dsbC (Thiol:disulfide interchange protein), Yersinia pestis [A0A5P8YD62]

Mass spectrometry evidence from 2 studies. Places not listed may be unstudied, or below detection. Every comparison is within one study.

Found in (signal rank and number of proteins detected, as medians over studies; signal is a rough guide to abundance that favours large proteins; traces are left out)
flea proventriculus (Yersinia pestis with Xenopsylla cheopis); no. 740 of 1300 (1 study)
cultured cells; no. 900 of 1600 (1 study)

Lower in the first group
hdfR deletion vs wild type, grown at 37 °C [Yersinia pestis KIM10+ grown in LB broth at 37 °C to mid-exponential phase]: 1.9-fold (n=5)